DNAJC10 – DnaJ homolog subfamily C member 10 in Chlorocebus sabaeus [A0A0D9RJS8]

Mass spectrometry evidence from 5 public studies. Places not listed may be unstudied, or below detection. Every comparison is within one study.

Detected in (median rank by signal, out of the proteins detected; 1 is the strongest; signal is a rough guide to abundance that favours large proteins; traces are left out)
- Vero E6 cells | rank 730 of 5100 (2 studies, 310 to 1100)
- Vero E6 cells (Chlorocebus sabaeus with Severe acute respiratory syndrome coronavirus 2) | rank 930 of 4300 (4 studies, 600 to 1200)
- COS-7 cells | rank 2300 of 7900 (1 study)